# CELE_K10C2.1 – Carboxypeptidase in Caenorhabditis elegans

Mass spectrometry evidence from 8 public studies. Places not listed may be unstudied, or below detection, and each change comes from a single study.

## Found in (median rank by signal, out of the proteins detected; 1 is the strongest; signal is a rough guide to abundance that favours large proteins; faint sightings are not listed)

young adult — no. 230 of 3200 (2 studies, 160 to 300)
larva — no. 320 of 3300 (1 study)
whole organism — no. 420 of 4100 (2 studies, 290 to 560)
whole body — no. 700 of 5100 (3 studies, 680 to 890)

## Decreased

ncl-1 RNAi vs control RNAi at adult day 12, in whole adult Caenorhabditis elegans worms fed E. coli HT115: 1.7-fold (n=5)
adult day 12 vs adult day 2, both control RNAi, in whole adult Caenorhabditis elegans worms fed E. coli HT115: 2.1-fold (n=5)
cisplatin (300 ug/ml, 6 h) vs untreated, in 1-day-old adult Caenorhabditis elegans wild-type worms: 1.3-fold (n=4)
cisplatin (300 ug/ml, 6 h) vs untreated, in sek-1 mutants, in 1-day-old adult Caenorhabditis elegans sek-1 mutant worms: 1.4-fold (n=4)